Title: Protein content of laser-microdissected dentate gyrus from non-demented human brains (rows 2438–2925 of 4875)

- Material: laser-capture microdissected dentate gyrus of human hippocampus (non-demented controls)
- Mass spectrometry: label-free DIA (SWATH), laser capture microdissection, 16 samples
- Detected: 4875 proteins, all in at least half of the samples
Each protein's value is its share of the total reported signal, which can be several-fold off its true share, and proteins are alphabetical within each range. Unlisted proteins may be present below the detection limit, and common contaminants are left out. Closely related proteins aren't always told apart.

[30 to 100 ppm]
Symbol	Accession
ABCB6	Q9NP58
ABCB7	O75027
ABCF2	Q9UG63
ACACA	Q13085
ACADS	P16219
ACSBG1	Q96GR2
ACY1	Q03154
ADNP	Q9H2P0
AGAP1	Q9UPQ3
AGFG2	O95081
AGO2	Q9UKV8
AGPAT4	Q9NRZ5
AHCYL2	Q96HN2
AK2	P54819
AKT3	Q9Y243
ALG2	Q9H553
ANKH	Q9HCJ1
APBA2	Q99767
APLP1	P51693
APPL2	Q8NEU8
AQR	O60306
ARFGAP1	Q8N6T3
ARFGEF1	Q9Y6D6
ARHGAP26	Q9UNA1
ARHGEF4	Q9NR80
ARL6	Q9H0F7
ARMT1	Q9H993
ARNT2	Q9HBZ2
ASPH	Q12797
ATP6V1F	Q16864
ATRX	P46100
BCAP31	P51572
BCKDHA	P12694
BMERB1	Q96MC5
BPGM	P07738
BRAF	P15056
BROX	Q5VW32
BRSK1	Q8TDC3
CACNB3	P54284
CACNB4	O00305
CAND2	O75155
CARS2	Q9HA77
CASTOR2	A6NHX0
CBX1	P83916
CC2D1A	Q6P1N0
CCDC127	Q96BQ5
CCDC93	Q567U6
CD38	P28907
CDC42EP4	Q9H3Q1
CDC73	Q6P1J9
CDK11B	P21127
CDK14	O94921
CDK9	P50750
CEP170	Q5SW79
CEP170B	Q9Y4F5
CEP41	Q9BYV8
CERT1	Q9Y5P4
CFDP1	Q9UEE9
CHD4	Q14839
CHDH	Q8NE62
CHERP	Q8IWX8
CHMP7	Q8WUX9
CHN1	P15882
CLIP2	Q9UDT6
CLPB	Q9H078
CMTR1	Q8N1G2
CNPY3	Q9BT09
CNTNAP2	Q9UHC6
COG6	Q9Y2V7
COPG2	Q9UBF2
COPS7B	Q9H9Q2
CPLX2	Q6PUV4
CPNE4	Q96A23
CPQ	Q9Y646
CPSF2	Q9P2I0
CPT2	P23786
CRYZL1	O95825
CSK	P41240
CSPG5	O95196
CSTF1	Q05048
CTBP2	P56545
CWF19L1	Q69YN2
CYP46A1	Q9Y6A2
CYP4X1	Q8N118
CYP51A1	Q16850
DAAM2	Q86T65
DBNL	Q9UJU6
DCAF1	Q9Y4B6
DCK	P27707
DCPS	Q96C86
DDX18	Q9NVP1
DDX24	Q9GZR7
DENND10	Q8TCE6
DHCR7	Q9UBM7
DHRS4	Q9BTZ2
DHX29	Q7Z478
DIS3	Q9Y2L1
DLGAP1	O14490
DMAC2L	Q99766
DMD	P11532
DNAJC7	Q99615
DNAJC8	O75937
DNPEP	Q9ULA0
DOCK3	Q8IZD9
DOCK4	Q8N1I0
DPP3	Q9NY33
DRG2	P55039
DSP	P15924
DSTYK	Q6XUX3
DYNLRB1	Q9NP97
ECHDC1	Q9NTX5
ECI2	O75521
EEFSEC	P57772
EHD2	Q9NZN4
EI24	O14681
EIF2B4	Q9UI10
EIPR1	Q53HC9
ELP3	Q9H9T3
EMC4	Q5J8M3
ENAH	Q8N8S7
ENC1	O14682
ENDOD1	O94919
EPHA4	P54764
EPN1	Q9Y6I3
ERAP1	Q9NZ08
ERMP1	Q7Z2K6
ESYT1	Q9BSJ8
EXOC7	Q9UPT5
EXOC8	Q8IYI6
EXOG	Q9Y2C4
EXOSC2	Q13868
FAAH	O00519
FAM210B	Q96KR6
FAM234B	A2RU67
FAM3C	Q92520
FAM98A	Q8NCA5
FBXL17	Q9UF56
FBXO22	Q8NEZ5
FBXO41	Q8TF61
FECH	P22830
FGF12	P61328
FHIP2A	Q5W0V3
FIBP	O43427
FLII	Q13045
FLNC	Q14315
FMNL2	Q96PY5
FNDC3A	Q9Y2H6
FNTA	P49354
FOXK1	P85037
FTO	Q9C0B1
G3BP1	Q13283
GABRA2	P47869
GABRB1	P18505
GAD2	Q05329
GAK	O14976
GALC	P54803
GALK1	P51570
GALM	Q96C23
GALNT16	Q8N428
GAMT	Q14353
GATM	P50440
GBF1	Q92538
GCDH	Q92947
GET4	Q7L5D6
GFOD1	Q9NXC2
GHITM	Q9H3K2
GLRX3	O76003
GNAI1	P63096
GOLGA2	Q08379
GOLGA3	Q08378
GOLGA4	Q13439
GOLM2	Q6P4E1
GOPC	Q9HD26
GPC1	P35052
GPR89A/GPR89B	B7ZAQ6
GPRC5B	Q9NZH0
GRIN2B	Q13224
GSPT2	Q8IYD1
GSTK1	Q9Y2Q3
GSTT1	P30711
GTPBP1	O00178
GUCY1A2	P33402
GYS1	P13807
HACD2	Q6Y1H2
HAX1	O00165
HID1	Q8IV36
HINT3	Q9NQE9
HIP1R	O75146
HMGCS1	Q01581
HOMER1	Q86YM7
HOOK1	Q9UJC3
HOOK3	Q86VS8
HTRA2	O43464
INTS11	Q5TA45
INTS7	Q9NVH2
ISCU	Q9H1K1
ISYNA1	Q9NPH2
ITGA6	P23229
ITGB5	P18084
ITPA	Q9BY32
JPH1	Q9HDC5
JPH3	Q8WXH2
KCNB1	Q14721
KDM1A	O60341
KIF1B/KIF1A	O60333
KIF3B	O15066
KIF5C	O60282
KIFAP3	Q92845
KLHL22	Q53GT1
KNDC1	Q76NI1
KYAT1	Q16773
L2HGDH	Q9H9P8
LAMC1	P11047
LAMTOR2	Q9Y2Q5
LARGE1	O95461
LARS2	Q15031
LETMD1	Q6P1Q0
LIG3	P49916
LIMCH1	Q9UPQ0
LIN7C	Q9NUP9
LINGO1	Q96FE5
LPCAT1	Q8NF37
LSM2	Q9Y333
LUC7L	Q9NQ29
LZTFL1	Q9NQ48
MACROD1	Q9BQ69
MAIP1	Q8WWC4
MANF	P55145
MAP2K2	P36507
MAP2K6	P52564
MARCHF5	Q9NX47
MDN1	Q9NU22
MEAK7	Q6P9B6
MESD	Q14696
METTL3	Q86U44
MIA2	Q96PC5
MIA3	Q5JRA6
MICU3	Q86XE3
MMAB	Q96EY8
MOXD1	Q6UVY6
MPDZ	O75970
MPP1	Q00013
MRE11	P49959
MRPL1	Q9BYD6
MRPS22	P82650
MRPS9	P82933
MSH2	P43246
MTARC2	Q969Z3
MTMR1	Q13613
MTMR6	Q9Y217
MTOR	P42345
MTREX	P42285
MTSS2	Q765P7
MTX1	Q13505
MYLK3	Q32MK0
MYO5B/MYO5A	Q9ULV0
MYO6	Q9UM54
NAA25	Q14CX7
NAA35	Q5VZE5
NBAS	A2RRP1
NCOA1	Q15788
NDUFA11	Q86Y39
NDUFAF3	Q9BU61
NECTIN1	Q15223
NEDD4L	Q96PU5
NEK7	Q8TDX7
NELFCD	Q8IXH7
NFS1	Q9Y697
NKRF	O15226
NLN	Q9BYT8
NME3	Q13232
NMT2	O60551
NQO2	P16083
NRBP2	Q9NSY0
NRF1	Q16656
NRP2	O60462
NRXN1	Q9ULB1
NRXN3	Q9Y4C0
NT5E	P21589
NTPCR	Q9BSD7
NUDCD1	Q96RS6
NUDT2	P50583
NUFIP2	Q7Z417
NUP153	P49790
NUP37	Q8NFH4
NUP43	Q8NFH3
OGFR	Q9NZT2
OSBP	P22059
OSBPL1A	Q9BXW6
P2RY12	Q9H244
PAF1	Q8N7H5
PAK3	O75914
PCDHGC5	Q9Y5F6
PCM1	Q15154
PDCD4	Q53EL6
PDE6D	O43924
PDXDC1	Q6P996
PES1	O00541
PEX14	O75381
PEX19	P40855
PFDN2	Q9UHV9
PGAP1	Q75T13
PICALM	Q13492
PIP4P2	Q8N4L2
PIPSL/PSMD4	A2A3N6
PITPNM2	Q9BZ72
PKLR	P30613
PLAA	Q9Y263
PLCD3	Q8N3E9
PLCL1	Q15111
PLPPR4	Q7Z2D5
PLRG1	O43660
PLS3	P13797
PNMA8B	Q9ULN7
PNPT1	Q8TCS8
POLR2A	P24928
POLR2C	P19387
PPCS	Q9HAB8
PPFIA4	O75335
PPID	Q08752
PPIL4	Q8WUA2
PPM1B	O75688
PPM1G	O15355
PQBP1	O60828
PRKAA2	P54646
PRKAG1	P54619
PRPF3	O43395
PRPF4	O43172
PRUNE1	Q86TP1
PSD	A5PKW4
PSMD9	O00233
PSME2	Q9UL46
PSME3	P61289
PTBP1	P26599
PTBP3	O95758
PTGR3	Q8N4Q0
PYCR3	Q53H96
QKI	Q96PU8
QNG1	Q5T6V5
QTRT1	Q9BXR0
RAB2B	Q8WUD1
RAB3GAP1	Q15042
RAB9B	Q9NP90
RABEP1	Q15276
RABIF	P47224
RAD50	Q92878
RAF1/BRAF	P04049
RANBP9	Q96S59
RBBP5	Q15291
RBFOX1	Q9NWB1
RBM15	Q96T37
RBM22	Q9NW64
RBM26	Q5T8P6
RBM33	Q96EV2
RCAN1	P53805
RNF220	Q5VTB9
RNF40	O75150
RPA2	P15927
RPL19	P84098
RPP30	P78346
RPRD1B	Q9NQG5
RSU1	Q15404
RUFY2	Q8WXA3
RUSF1	Q96GQ5
RXRB	P28702
RYR1/RYR2	P21817
SACS	Q9NZJ4
SAP18	O00422
SARNP	P82979
SART1	O43290
SBF1	O95248
SBNO1	A3KN83
SCAMP3	O14828
SCAP	Q12770
SCGN	O76038
SCP2	P22307
SCYL1	Q96KG9
SCYL2	Q6P3W7
SDF2	Q99470
SEC11A	P67812
SEPHS1	P49903
SGTB	Q96EQ0
SHANK3	Q9BYB0
SHPK	Q9UHJ6
SIPA1L1	O43166
SKIC2	Q15477
SKIC3	Q6PGP7
SLC17A5	Q9NRA2
SLC25A20	O43772
SLC25A27	O95847
SLC2A13	Q96QE2
SLC4A7	Q9Y6M7
SLC8A1	P32418
SMARCA4	P51532
SMARCA5	O60264
SMPD4	Q9NXE4
SNRPB2	P08579
SNX32	Q86XE0
SNX4	O95219
SNX9	Q9Y5X1
SON	P18583
SPAG9	O60271
SPARCL1	Q14515
SPART	Q8N0X7
SPATA20	Q8TB22
SPIN1	Q9Y657
SPIRE1	Q08AE8
SPR	P35270
SPRYD7	Q5W111
SRGAP2	O75044
SRP19	P09132
SRSF11	Q05519
SRSF4	Q08170
SRSF5	Q13243
STAU2	Q9NUL3
STK24	Q9Y6E0
STRBP	Q96SI9
STRN3	Q13033
STS	P08842
STX12	Q86Y82
STX5	Q13190
SUCLG2	Q96I99
SUMO1P1	G2XKQ0
SUOX	P51687
SUPT5H	O00267
SYBU	Q9NX95
SYMPK	Q92797
TANC2	Q9HCD6
TAOK1	Q7L7X3
TBC1D1	Q86TI0
TBC1D15	Q8TC07
TCEA1	P23193
TEX10	Q9NXF1
TFRC	P02786
THNSL1	Q8IYQ7
THOC1	Q96FV9
TIMM29	Q9BSF4
TMEM126A	Q9H061
TMEM192	Q8IY95
TMEM59L	Q9UK28
TMOD1	P28289
TMT1B	Q6UX53
TNIK	Q9UKE5
TOMM40	O96008
TOR1A	O14656
TPD52L1	Q16890
TPP2	P29144
TPRG1L	Q5T0D9
TRAPPC4	Q9Y296
TRAPPC9	Q96Q05
TRIM33	Q9UPN9
TRIO	O75962
TRMT10C	Q7L0Y3
TTC7B	Q86TV6
TTN	Q8WZ42
TUBAL3	A6NHL2
TXNDC9	O14530
UBE2E3/UBE2E2	Q969T4
UBE2I	P63279
UBE2Q1	Q7Z7E8
UBE3C	Q15386
UBE4A	Q14139
UBR4	Q5T4S7
UBXN7	O94888
UPF2	Q9HAU5
USP15	Q9Y4E8
USP27X/USP22	A6NNY8
USP39	Q53GS9
USP48	Q86UV5
VIPAS39	Q9H9C1
VPS13A	Q96RL7
VPS18	Q9P253
VPS25	Q9BRG1
VPS4B	O75351
WASH3P/WASH2P	C4AMC7
WASHC4	Q2M389
WASHC5	Q12768
WDFY1	Q8IWB7
WDR43	Q15061
WDR54	Q9H977
WDR82	Q6UXN9
WFS1	O76024
XRCC1	P18887
YTHDF3	Q7Z739
ZC3H14	Q6PJT7
ZC3H15	Q8WU90
ZC3H7B	Q9UGR2
ZDHHC17	Q8IUH5